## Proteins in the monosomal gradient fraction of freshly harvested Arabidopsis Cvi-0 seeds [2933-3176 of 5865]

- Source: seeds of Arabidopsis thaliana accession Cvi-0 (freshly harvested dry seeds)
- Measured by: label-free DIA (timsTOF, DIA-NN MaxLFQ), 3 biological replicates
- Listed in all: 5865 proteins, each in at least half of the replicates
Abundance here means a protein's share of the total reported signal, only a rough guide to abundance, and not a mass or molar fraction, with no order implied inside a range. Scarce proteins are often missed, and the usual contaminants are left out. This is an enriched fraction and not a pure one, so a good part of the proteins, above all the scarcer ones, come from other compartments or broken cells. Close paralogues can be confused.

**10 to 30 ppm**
{"gene_name": "3BETAHSD/D1", "protein": "3beta-hydroxysteroid-dehydrogenase/decarboxylase isoform 1", "annotated_in": "endoplasmic reticulum"}
{"gene_name": "AAE1", "protein": "Butanoate--CoA ligase AAE1", "annotated_in": "peroxisome"}
{"gene_name": "AAO2", "protein": "Indole-3-acetaldehyde oxidase", "annotated_in": "cytoplasm"}
{"gene_name": "ABCG8", "protein": "ABC transporter G family member 8", "annotated_in": "membrane"}
{"gene_name": "ABI5", "protein": "Protein ABSCISIC ACID-INSENSITIVE 5", "annotated_in": "nucleus"}
{"gene_name": "ACA2", "protein": "Calcium-transporting ATPase 2, plasma membrane-type", "annotated_in": "endoplasmic reticulum"}
{"gene_name": "ACBP6", "protein": "Acyl-CoA-binding domain-containing protein 6", "annotated_in": "cytoplasm and cell membrane"}
{"gene_name": "ACH2", "protein": "Acyl-CoA hydrolase 2", "annotated_in": "peroxisome"}
{"gene_name": "ACO2", "protein": "Aconitate hydratase 2, mitochondrial", "annotated_in": "mitochondrion"}
{"gene_name": "ADT2", "protein": "Arogenate dehydratase/prephenate dehydratase 2, chloroplastic", "annotated_in": "plastid and chloroplast"}
{"gene_name": "AHL15", "protein": "AT-hook motif nuclear-localized protein 15", "annotated_in": "nucleus"}
{"gene_name": "AOC3", "protein": "Allene oxide cyclase 3, chloroplastic", "annotated_in": "plastid and chloroplast"}
{"gene_name": "APE1", "protein": "Acclimation of photosynthesis to environment", "annotated_in": ""}
{"gene_name": "ASMT", "protein": "Acetylserotonin O-methyltransferase", "annotated_in": "cytoplasm"}
{"gene_name": "At1g09390", "protein": "GDSL esterase/lipase At1g09390", "annotated_in": "secreted"}
{"gene_name": "AT1G11170.1", "protein": "At1g11170/T28P6_16", "annotated_in": ""}
{"gene_name": "At1g14650", "protein": "Probable splicing factor 3A subunit 1", "annotated_in": "nucleus"}
{"gene_name": "At1g16860", "protein": "Uncharacterized membrane protein At1g16860", "annotated_in": "membrane"}
{"gene_name": "At1g20540", "protein": "Transducin/WD40 repeat-like superfamily protein", "annotated_in": ""}
{"gene_name": "At1g22200", "protein": "Endoplasmic reticulum vesicle transporter protein", "annotated_in": ""}
{"gene_name": "At1g23180", "protein": "ARM repeat superfamily protein", "annotated_in": ""}
{"gene_name": "At1g33590", "protein": "Leucine-rich repeat (LRR) family protein", "annotated_in": ""}
{"gene_name": "At1g33810", "protein": "Zinc finger/BTB domain protein", "annotated_in": ""}
{"gene_name": "At1g44835", "protein": "YbaK/aminoacyl-tRNA synthetase-associated domain-containing protein", "annotated_in": ""}
{"gene_name": "At1g52320", "protein": "BZIP protein, putative; 48652-45869", "annotated_in": ""}
{"gene_name": "At1g54220", "protein": "Dihydrolipoyllysine-residue acetyltransferase component 3 of pyruvate dehydrogenase complex, mitochondrial", "annotated_in": "mitochondrion"}
{"gene_name": "At1g55160", "protein": "WAS/WASL-interacting family protein", "annotated_in": ""}
{"gene_name": "At1g57770", "protein": "FAD/NAD(P)-binding oxidoreductase family protein", "annotated_in": ""}
{"gene_name": "At1g61730", "protein": "Probable transcription factor At1g61730", "annotated_in": ""}
{"gene_name": "At1g67420", "protein": "Zn-dependent exopeptidases superfamily protein", "annotated_in": ""}
{"gene_name": "At1g67600", "protein": "Acid phosphatase/vanadium-dependent haloperoxidase-related protein", "annotated_in": ""}
{"gene_name": "At1g71170", "protein": "Probable 3-hydroxyisobutyrate dehydrogenase-like 2, mitochondrial", "annotated_in": "mitochondrion"}
{"gene_name": "At1g71780", "protein": "WD repeat protein", "annotated_in": ""}
{"gene_name": "At1g74010", "protein": "strictosidine synthase", "annotated_in": ""}
{"gene_name": "At1g77260", "protein": "Probable methyltransferase PMT10", "annotated_in": "Golgi"}
{"gene_name": "At1g79990", "protein": "Coatomer subunit beta'-1", "annotated_in": "cytoplasm and Golgi"}
{"gene_name": "At2g18900", "protein": "Transducin/WD40 repeat-like superfamily protein", "annotated_in": ""}
{"gene_name": "At2g21260", "protein": "At2g21260", "annotated_in": ""}
{"gene_name": "At2g30105", "protein": "LRR repeats and ubiquitin-like domain-containing protein At2g30105", "annotated_in": ""}
{"gene_name": "At2g30710", "protein": "Expressed protein", "annotated_in": ""}
{"gene_name": "At2g33845", "protein": "Expressed protein", "annotated_in": ""}
{"gene_name": "At2g36580", "protein": "Pyruvate kinase", "annotated_in": ""}
{"gene_name": "At3g01790", "protein": "At1g01640", "annotated_in": ""}
{"gene_name": "At3g01800", "protein": "Ribosome-recycling factor, chloroplastic", "annotated_in": ""}
{"gene_name": "At3g03305", "protein": "Putative metallophosphoesterase At3g03305", "annotated_in": "membrane"}
{"gene_name": "At3g07690", "protein": "Glycerol-3-phosphate dehydrogenase [NAD(+)] At3g07690, cytosolic", "annotated_in": "cytoplasm"}
{"gene_name": "At3g14220", "protein": "GDSL esterase/lipase At3g14220", "annotated_in": "secreted"}
{"gene_name": "At3g15710", "protein": "signal peptidase I", "annotated_in": ""}
{"gene_name": "At3g17460", "protein": "PHD finger family protein", "annotated_in": ""}
{"gene_name": "At3g22980", "protein": "Elongation factor-like 1", "annotated_in": ""}
{"gene_name": "At3g27325", "protein": "GPI inositol-deacylase", "annotated_in": ""}
{"gene_name": "At3g27330", "protein": "Zinc finger (C3HC4-type RING finger) family protein", "annotated_in": ""}
{"gene_name": "At3g60450", "protein": "Phosphoglycerate mutase family protein", "annotated_in": ""}
{"gene_name": "At4g02470", "protein": "AAA-type ATPase family protein", "annotated_in": ""}
{"gene_name": "At4g14600", "protein": "Bet1-like protein At4g14600", "annotated_in": "Golgi and endoplasmic reticulum"}
{"gene_name": "At4g16765", "protein": "2-oxoglutarate (2OG) and Fe(II)-dependent oxygenase superfamily protein", "annotated_in": ""}
{"gene_name": "At4g23620", "protein": "Ribosomal protein L25/Gln-tRNA synthetase, anti-codon-binding domain-containing protein", "annotated_in": ""}
{"gene_name": "At4g24330", "protein": "At4g24330", "annotated_in": ""}
{"gene_name": "At4g27120", "protein": "DDRGK domain-containing protein 1", "annotated_in": "endoplasmic reticulum"}
{"gene_name": "At4g29270", "protein": "Acid phosphatase-like protein", "annotated_in": ""}
{"gene_name": "At4g29590", "protein": "S-adenosyl-L-methionine-dependent methyltransferases superfamily protein", "annotated_in": ""}
{"gene_name": "At4g30600", "protein": "AT4g30600/F17I23_60", "annotated_in": ""}
{"gene_name": "At4g32285", "protein": "Probable clathrin assembly protein At4g32285", "annotated_in": "membrane and clathrin-coated pit"}
{"gene_name": "At4g34215", "protein": "Probable carbohydrate esterase At4g34215", "annotated_in": ""}
{"gene_name": "At4g38670", "protein": "Pathogenesis-related thaumatin superfamily protein", "annotated_in": ""}
{"gene_name": "At5g07910", "protein": "Leucine-rich repeat (LRR) family protein", "annotated_in": ""}
{"gene_name": "At5g10070", "protein": "18S rRNA aminocarboxypropyltransferase", "annotated_in": ""}
{"gene_name": "At5g16730", "protein": "WEB family protein At5g16730, chloroplastic", "annotated_in": "plastid and chloroplast"}
{"gene_name": "At5g18760", "protein": "At5g18760", "annotated_in": ""}
{"gene_name": "At5g19680", "protein": "Protein phosphatase 1 regulatory inhibitor subunit PPP1R7 homolog", "annotated_in": ""}
{"gene_name": "At5g20060", "protein": "Alpha/beta-Hydrolases superfamily protein", "annotated_in": ""}
{"gene_name": "At5g38890", "protein": "At5g38890", "annotated_in": ""}
{"gene_name": "At5g44320", "protein": "Eukaryotic translation initiation factor 3 subunit D", "annotated_in": ""}
{"gene_name": "At5g47540", "protein": "Putative MO25-like protein At5g47540", "annotated_in": ""}
{"gene_name": "At5g53260", "protein": "Late embryogenesis abundant protein 49", "annotated_in": "cytoplasm and nucleus"}
{"gene_name": "At5g56590", "protein": "Glucan endo-1,3-beta-glucosidase 13", "annotated_in": "secreted and cell wall"}
{"gene_name": "At5g58110", "protein": "AT5g58110/k21l19_90", "annotated_in": ""}
{"gene_name": "B'THETA", "protein": "Serine/threonine protein phosphatase 2A 57 kDa regulatory subunit B' theta isoform", "annotated_in": "cytoplasm and cytosol"}
{"gene_name": "BAGP1", "protein": "BAG-associated GRAM protein 1", "annotated_in": "membrane"}
{"gene_name": "BAM1", "protein": "Beta-amylase 1, chloroplastic", "annotated_in": "plastid and chloroplast"}
{"gene_name": "BCAT3", "protein": "Branched-chain-amino-acid aminotransferase 3, chloroplastic", "annotated_in": "plastid and chloroplast"}
{"gene_name": "BGAL10", "protein": "Beta-galactosidase 10", "annotated_in": "secreted and extracellular space"}
{"gene_name": "BIP3", "protein": "Heat shock 70 kDa protein BIP3", "annotated_in": "endoplasmic reticulum and nucleus"}
{"gene_name": "BLP1", "protein": "Is a member of the PF|00364 Biotin-requiring enzymes family", "annotated_in": ""}
{"gene_name": "CHL", "protein": "Chloroplastic lipocalin", "annotated_in": "plastid and chloroplast"}
{"gene_name": "CIA1", "protein": "Protein CIA1", "annotated_in": "nucleus and cytoplasm"}
{"gene_name": "CLASP", "protein": "CLIP-associated protein", "annotated_in": "cytoplasm and cytoskeleton"}
{"gene_name": "CLPC2", "protein": "Chaperone protein ClpC2, chloroplastic", "annotated_in": "plastid and chloroplast"}
{"gene_name": "CLPD", "protein": "Chaperone protein ClpD, chloroplastic", "annotated_in": "plastid and chloroplast"}
{"gene_name": "CLPP3", "protein": "ATP-dependent Clp protease proteolytic subunit 3, chloroplastic", "annotated_in": "plastid and chloroplast"}
{"gene_name": "COQ3", "protein": "Ubiquinone biosynthesis O-methyltransferase, mitochondrial", "annotated_in": "mitochondrion"}
{"gene_name": "CORI3", "protein": "Cystine lyase CORI3", "annotated_in": ""}
{"gene_name": "CSLC5", "protein": "Probable xyloglucan glycosyltransferase 5", "annotated_in": "Golgi"}
{"gene_name": "CuAOzeta", "protein": "Amine oxidase [copper-containing] zeta, peroxisomal", "annotated_in": "peroxisome"}
{"gene_name": "CXE4", "protein": "Probable carboxylesterase 4, mitochondrial", "annotated_in": "mitochondrion"}
{"gene_name": "CYTB5-B", "protein": "Cytochrome b5 isoform B", "annotated_in": "endoplasmic reticulum"}
{"gene_name": "D2HGDH", "protein": "D-2-hydroxyglutarate dehydrogenase, mitochondrial", "annotated_in": "mitochondrion"}
{"gene_name": "DEK2", "protein": "DEK domain-containing chromatin-associated protein 2", "annotated_in": "nucleus and nucleolus"}
{"gene_name": "DHDPS2", "protein": "4-hydroxy-tetrahydrodipicolinate synthase 2, chloroplastic", "annotated_in": "plastid and chloroplast"}
{"gene_name": "DHS2", "protein": "Phospho-2-dehydro-3-deoxyheptonate aldolase 2, chloroplastic", "annotated_in": "plastid and chloroplast"}
{"gene_name": "DTX25", "protein": "Protein DETOXIFICATION 25", "annotated_in": "membrane"}
{"gene_name": "EIF3B-2", "protein": "Eukaryotic translation initiation factor 3 subunit B", "annotated_in": ""}
{"gene_name": "ENODL17", "protein": "Early nodulin-like protein 17", "annotated_in": "cell membrane"}
{"gene_name": "ERDJ2B", "protein": "DnaJ protein ERDJ2B", "annotated_in": "endoplasmic reticulum"}
{"gene_name": "ETFB", "protein": "Electron transfer flavoprotein subunit beta, mitochondrial", "annotated_in": "mitochondrion"}
{"gene_name": "F17O14.7", "protein": "AT3g08600/F17O14_7", "annotated_in": ""}
{"gene_name": "F26K9_250", "protein": "Plant invertase/pectin methylesterase inhibitor superfamily protein", "annotated_in": ""}
{"gene_name": "FK", "protein": "Delta(14)-sterol reductase", "annotated_in": "membrane"}
{"gene_name": "FKBP16-4", "protein": "Peptidyl-prolyl cis-trans isomerase FKBP16-4, chloroplastic", "annotated_in": "plastid and chloroplast"}
{"gene_name": "FLS1", "protein": "Flavonol synthase/flavanone 3-hydroxylase", "annotated_in": "cytoplasm and nucleus"}
{"gene_name": "FSD3", "protein": "Superoxide dismutase [Fe] 3, chloroplastic", "annotated_in": "plastid and chloroplast"}
{"gene_name": "FUT12", "protein": "Putative fucosyltransferase-like protein", "annotated_in": "Golgi"}
{"gene_name": "FZL", "protein": "Probable transmembrane GTPase FZO-like, chloroplastic", "annotated_in": "plastid and chloroplast"}
{"gene_name": "GAMMACAL1/GAMMACAL2", "protein": "Gamma carbonic anhydrase-like 1, mitochondrial", "annotated_in": "mitochondrion"}
{"gene_name": "GAUT9", "protein": "Probable galacturonosyltransferase 9", "annotated_in": "Golgi"}
{"gene_name": "GB1", "protein": "At5g52210", "annotated_in": ""}
{"gene_name": "GCS1", "protein": "Mannosyl-oligosaccharide glucosidase GCS1", "annotated_in": "endoplasmic reticulum"}
{"gene_name": "GFS12", "protein": "Protein GFS12", "annotated_in": ""}
{"gene_name": "GLDP1", "protein": "Glycine dehydrogenase (decarboxylating) 1, mitochondrial", "annotated_in": "mitochondrion"}
{"gene_name": "GLY1", "protein": "Glycerol-3-phosphate dehydrogenase [NAD(+)] 2, chloroplastic", "annotated_in": "plastid and chloroplast"}
{"gene_name": "GLYK", "protein": "D-glycerate 3-kinase, chloroplastic", "annotated_in": "plastid and chloroplast"}
{"gene_name": "GLYR2", "protein": "Glyoxylate/succinic semialdehyde reductase 2, chloroplastic", "annotated_in": "plastid and chloroplast"}
{"gene_name": "GSTU10", "protein": "Glutathione S-transferase U10", "annotated_in": "cytoplasm and cytosol"}
{"gene_name": "GULLO6/GULLO2", "protein": "Probable L-gulonolactone oxidase 6", "annotated_in": ""}
{"gene_name": "GWD3", "protein": "Phosphoglucan, water dikinase, chloroplastic", "annotated_in": "plastid and chloroplast"}
{"gene_name": "HDT3", "protein": "Histone deacetylase HDT3", "annotated_in": "nucleus and nucleolus"}
{"gene_name": "HEME2", "protein": "Uroporphyrinogen decarboxylase 2, chloroplastic", "annotated_in": "plastid and chloroplast"}
{"gene_name": "HIPL2", "protein": "HIPL2 protein", "annotated_in": "cell membrane"}
{"gene_name": "HNL", "protein": "Alpha-hydroxynitrile lyase", "annotated_in": ""}
{"gene_name": "HRF1", "protein": "HRF1 protein", "annotated_in": ""}
{"gene_name": "HSP17.8/HSP17.6A", "protein": "17.8 kDa class I heat shock protein", "annotated_in": "cytoplasm"}
{"gene_name": "HXK1", "protein": "Hexokinase-1", "annotated_in": "mitochondrion and nucleus"}
{"gene_name": "IAR4", "protein": "Pyruvate dehydrogenase E1 component subunit alpha-2, mitochondrial", "annotated_in": "mitochondrion"}
{"gene_name": "ICMEL2", "protein": "Probable isoprenylcysteine alpha-carbonyl methylesterase ICMEL2", "annotated_in": "endoplasmic reticulum and Golgi"}
{"gene_name": "ILR1", "protein": "IAA-amino acid hydrolase ILR1", "annotated_in": ""}
{"gene_name": "JAL20", "protein": "Jacalin-related lectin 20", "annotated_in": ""}
{"gene_name": "JAL4", "protein": "Jacalin-related lectin 4", "annotated_in": ""}
{"gene_name": "KIN14E", "protein": "Kinesin-like protein KIN-14E", "annotated_in": "cytoplasm and cell cortex"}
{"gene_name": "KINB2", "protein": "SNF1-related protein kinase regulatory subunit beta-2", "annotated_in": "cell membrane"}
{"gene_name": "KTI12", "protein": "Protein KTI12 homolog", "annotated_in": "cytoplasm and nucleus"}
{"gene_name": "KTN80.2", "protein": "Katanin p80 WD40 repeat-containing subunit B1 homolog KTN80.2", "annotated_in": "cytoplasm and cytoskeleton"}
{"gene_name": "LECRK82", "protein": "L-type lectin-domain containing receptor kinase VIII.2", "annotated_in": "cell membrane"}
{"gene_name": "LETM2", "protein": "Mitochondrial proton/calcium exchanger protein", "annotated_in": ""}
{"gene_name": "LPR2", "protein": "Multicopper oxidase LPR2", "annotated_in": "endoplasmic reticulum"}
{"gene_name": "LRX5", "protein": "Leucine-rich repeat extensin-like protein 5", "annotated_in": "secreted and cell wall"}
{"gene_name": "MAGL1", "protein": "Alpha/beta-Hydrolases superfamily protein", "annotated_in": ""}
{"gene_name": "MAMYB", "protein": "Transcription factor MAMYB", "annotated_in": "endoplasmic reticulum and nucleus"}
{"gene_name": "MAP2B", "protein": "Methionine aminopeptidase 2B", "annotated_in": "cytoplasm"}
{"gene_name": "MDH9.17", "protein": "BRISC and BRCA1-A complex member 2", "annotated_in": ""}
{"gene_name": "MitHPPK/DHPS", "protein": "Folate synthesis bifunctional protein, mitochondrial", "annotated_in": "mitochondrion"}
{"gene_name": "MJK13.11", "protein": "AT3g15450/MJK13_11", "annotated_in": ""}
{"gene_name": "MLP423", "protein": "MLP-like protein 423", "annotated_in": ""}
{"gene_name": "MNB8.13", "protein": "Large ribosomal subunit protein bL9c", "annotated_in": ""}
{"gene_name": "MPK4", "protein": "Mitogen-activated protein kinase 4", "annotated_in": "cytoplasm and nucleus"}
{"gene_name": "MQD22.16", "protein": "MraZ", "annotated_in": ""}
{"gene_name": "MSR4", "protein": "Peptide methionine sulfoxide reductase A4, chloroplastic", "annotated_in": "plastid and chloroplast"}
{"gene_name": "MSRA1", "protein": "Peptide methionine sulfoxide reductase A1", "annotated_in": "cytoplasm and cytosol"}
{"gene_name": "MUD21.12", "protein": "Ribosomal protein L25/Gln-tRNA synthetase, anti-codon-binding domain-containing protein", "annotated_in": ""}
{"gene_name": "MUD21.5", "protein": "Ran-binding protein in the microtubule-organising centre protein", "annotated_in": ""}
{"gene_name": "NAP1;2", "protein": "Nucleosome assembly protein 1;2", "annotated_in": "nucleus and cytoplasm"}
{"gene_name": "NFD4", "protein": "Protein NUCLEAR FUSION DEFECTIVE 4", "annotated_in": "membrane"}
{"gene_name": "NPF8.1", "protein": "Protein NRT1/ PTR FAMILY 8.1", "annotated_in": "cell membrane"}
{"gene_name": "NPSN12/NPSN13", "protein": "Novel plant SNARE 12", "annotated_in": "membrane"}
{"gene_name": "NRT2.7", "protein": "High affinity nitrate transporter 2.7", "annotated_in": "vacuole"}
{"gene_name": "NSN1", "protein": "Guanine nucleotide-binding protein-like NSN1", "annotated_in": "nucleus and nucleolus"}
{"gene_name": "NTMC2T62", "protein": "Calcium-dependent lipid-binding (CaLB domain) family protein", "annotated_in": ""}
{"gene_name": "NUDT2", "protein": "Nudix hydrolase 2", "annotated_in": ""}
{"gene_name": "NUP93A", "protein": "Nuclear pore complex protein NUP93A", "annotated_in": "nucleus and nuclear pore complex"}
{"gene_name": "OASC", "protein": "Cysteine synthase, mitochondrial", "annotated_in": "mitochondrion"}
{"gene_name": "OEP80", "protein": "Outer envelope protein 80, chloroplastic", "annotated_in": "plastid and chloroplast"}
{"gene_name": "OFUT29", "protein": "O-fucosyltransferase 29", "annotated_in": "membrane"}
{"gene_name": "OTU5", "protein": "OVARIAN TUMOR DOMAIN-containing deubiquitinating enzyme 5", "annotated_in": ""}
{"gene_name": "OVA4", "protein": "Tryptophan--tRNA ligase, chloroplastic/mitochondrial", "annotated_in": "plastid and chloroplast"}
{"gene_name": "P4H10", "protein": "Probable prolyl 4-hydroxylase 10", "annotated_in": "endoplasmic reticulum"}
{"gene_name": "PAE11", "protein": "Pectin acetylesterase 11", "annotated_in": "secreted and cell wall"}
{"gene_name": "PAE5", "protein": "Pectin acetylesterase 5", "annotated_in": "secreted and cell wall"}
{"gene_name": "PAH1", "protein": "Phosphatidate phosphatase PAH1", "annotated_in": "cytoplasm and cytosol"}
{"gene_name": "PATROL1", "protein": "Protein unc-13 homolog", "annotated_in": "cytoplasm and cell membrane"}
{"gene_name": "PAWH1", "protein": "Tryptophan RNA-binding attenuator protein-like protein", "annotated_in": ""}
{"gene_name": "PCMP-H66", "protein": "Pentatricopeptide repeat-containing protein At2g15690, mitochondrial", "annotated_in": "mitochondrion"}
{"gene_name": "PDF1", "protein": "Protodermal factor 1", "annotated_in": ""}
{"gene_name": "PER17", "protein": "Peroxidase 17", "annotated_in": "secreted and vacuole"}
{"gene_name": "PEX1", "protein": "Peroxisomal ATPase PEX1", "annotated_in": "cytoplasm and cytosol"}
{"gene_name": "PFD5", "protein": "Prefoldin subunit 5", "annotated_in": "cytoplasm and nucleus"}
{"gene_name": "PGM1", "protein": "2,3-bisphosphoglycerate-independent phosphoglycerate mutase 1", "annotated_in": "cytoplasm"}
{"gene_name": "PICC", "protein": "Early endosome antigen", "annotated_in": ""}
{"gene_name": "PME64", "protein": "Probable pectinesterase/pectinesterase inhibitor 64", "annotated_in": "membrane"}
{"gene_name": "PMK", "protein": "Phosphomevalonate kinase, peroxisomal", "annotated_in": "peroxisome"}
{"gene_name": "PPH", "protein": "Pheophytinase, chloroplastic", "annotated_in": "plastid and chloroplast"}
{"gene_name": "PRMT11", "protein": "Protein arginine N-methyltransferase 1.1", "annotated_in": "nucleus and cytoplasm"}
{"gene_name": "PTAC2", "protein": "Pentatricopeptide repeat-containing protein At1g74850, chloroplastic", "annotated_in": "plastid and chloroplast"}
{"gene_name": "PUF2", "protein": "Paramyosin", "annotated_in": ""}
{"gene_name": "PUR3", "protein": "Phosphoribosylglycinamide formyltransferase, chloroplastic", "annotated_in": "plastid and chloroplast"}
{"gene_name": "PUX7", "protein": "Plant UBX domain-containing protein 7", "annotated_in": "nucleus"}
{"gene_name": "QCR7-1", "protein": "Cytochrome b-c1 complex subunit 7-1, mitochondrial", "annotated_in": "mitochondrion"}
{"gene_name": "RAD23C", "protein": "Ubiquitin receptor RAD23c", "annotated_in": "nucleus and cytoplasm"}
{"gene_name": "RANGAP2", "protein": "RAN GTPase-activating protein 2", "annotated_in": "cytoplasm and nucleus"}
{"gene_name": "RAR1", "protein": "Cysteine and histidine-rich domain-containing protein RAR1", "annotated_in": ""}
{"gene_name": "RCE1", "protein": "NEDD8-conjugating enzyme Ubc12", "annotated_in": ""}
{"gene_name": "RLP29", "protein": "Receptor like protein 29", "annotated_in": "cell membrane"}
{"gene_name": "RP1/RP2", "protein": "Pyruvate, phosphate dikinase regulatory protein 1, chloroplastic", "annotated_in": "plastid and chloroplast"}
{"gene_name": "RPL35", "protein": "Large ribosomal subunit protein bL35c", "annotated_in": "plastid and chloroplast"}
{"gene_name": "RPL7A", "protein": "Large ribosomal subunit protein uL30z", "annotated_in": ""}
{"gene_name": "rps15", "protein": "Small ribosomal subunit protein uS15c", "annotated_in": "plastid and chloroplast"}
{"gene_name": "RRP5", "protein": "rRNA biogenesis protein RRP5", "annotated_in": "nucleus and nucleolus"}
{"gene_name": "RST1", "protein": "Protein RST1", "annotated_in": "cell membrane and cytoplasm"}
{"gene_name": "SAE2", "protein": "SUMO-activating enzyme subunit 2", "annotated_in": "nucleus"}
{"gene_name": "SCPL7", "protein": "Serine carboxypeptidase-like 7", "annotated_in": "secreted"}
{"gene_name": "SEC23B", "protein": "Protein transport protein SEC23 B", "annotated_in": "cytoplasmic vesicle and copii-coated vesicle membrane"}
{"gene_name": "SEC23D", "protein": "Protein transport protein SEC23 D", "annotated_in": "cytoplasmic vesicle and copii-coated vesicle membrane"}
{"gene_name": "SEC24C", "protein": "Protein transport protein SEC24 C", "annotated_in": "cytoplasmic vesicle and copii-coated vesicle membrane"}
{"gene_name": "SFR2", "protein": "Galactolipid galactosyltransferase SFR2, chloroplastic", "annotated_in": "plastid and chloroplast"}
{"gene_name": "SLP1", "protein": "SPFH/Band 7/PHB domain-containing membrane-associated protein family", "annotated_in": ""}
{"gene_name": "SMEK1", "protein": "Binding protein", "annotated_in": ""}
{"gene_name": "SNX2A", "protein": "Sorting nexin 2A", "annotated_in": "cytoplasm and endosome membrane"}
{"gene_name": "SQE3", "protein": "Squalene epoxidase 3", "annotated_in": "membrane"}
{"gene_name": "SRC2", "protein": "Protein SRC2 homolog", "annotated_in": "endoplasmic reticulum and protein storage vacuole membrane"}
{"gene_name": "SUFE1", "protein": "SufE-like protein 1, chloroplastic/mitochondrial", "annotated_in": "plastid and chloroplast"}
{"gene_name": "SUR1", "protein": "S-alkyl-thiohydroximate lyase SUR1", "annotated_in": ""}
{"gene_name": "SWIB6", "protein": "Expressed protein", "annotated_in": ""}
{"gene_name": "SYP32", "protein": "Syntaxin-32", "annotated_in": "Golgi"}
{"gene_name": "T18D12_110", "protein": "Initiation factor 4F subunit (DUF1350)", "annotated_in": ""}
{"gene_name": "TANG1", "protein": "Symplekin", "annotated_in": ""}
{"gene_name": "TASH3", "protein": "SH3 domain-containing protein", "annotated_in": ""}
{"gene_name": "TFCD", "protein": "Tubulin-folding cofactor D", "annotated_in": ""}
{"gene_name": "TIC22L", "protein": "Protein TIC 22-like, chloroplastic", "annotated_in": "plastid and chloroplast"}
{"gene_name": "TIC40", "protein": "Protein TIC 40, chloroplastic", "annotated_in": "plastid and chloroplast"}
{"gene_name": "TOPTELOMERE.1", "protein": "Retinal-binding protein", "annotated_in": ""}
{"gene_name": "TPS1", "protein": "Alpha,alpha-trehalose-phosphate synthase [UDP-forming] 1", "annotated_in": "vacuole and secreted"}
{"gene_name": "TRA1A", "protein": "Phosphatidylinositol 3-and 4-kinase family protein with FAT domain-containing protein", "annotated_in": ""}
{"gene_name": "TRAPPC12", "protein": "Tetratricopeptide repeat (TPR)-like superfamily protein", "annotated_in": ""}
{"gene_name": "TRAPPC5", "protein": "Trafficking protein particle complex subunit", "annotated_in": ""}
{"gene_name": "TRE1", "protein": "Trehalase", "annotated_in": "cell membrane and cytoplasm"}
{"gene_name": "UBC36", "protein": "Ubiquitin-conjugating enzyme E2 36", "annotated_in": ""}
{"gene_name": "UGT71B8", "protein": "UDP-glycosyltransferase 71B8", "annotated_in": ""}
{"gene_name": "UPL2", "protein": "E3 ubiquitin-protein ligase UPL2", "annotated_in": ""}
{"gene_name": "UXS5", "protein": "UDP-glucuronic acid decarboxylase 5", "annotated_in": "cytoplasm"}
{"gene_name": "VPS52", "protein": "Vacuolar protein sorting-associated protein 52 A", "annotated_in": "Golgi and endosome membrane"}
{"gene_name": "VPS9A", "protein": "Vacuolar protein sorting-associated protein 9A", "annotated_in": ""}
{"gene_name": "WIN2", "protein": "Probable protein phosphatase 2C 59", "annotated_in": ""}
{"gene_name": "XPB1/XPB2", "protein": "General transcription and DNA repair factor IIH helicase/translocase subunit XPB1", "annotated_in": "nucleus"}
{"gene_name": "XPD", "protein": "General transcription and DNA repair factor IIH helicase subunit XPD", "annotated_in": "nucleus"}
{"gene_name": "YKT61", "protein": "VAMP-like protein YKT61", "annotated_in": "cell membrane"}
{"gene_name": "YSL6", "protein": "Probable metal-nicotianamine transporter YSL6", "annotated_in": "membrane"}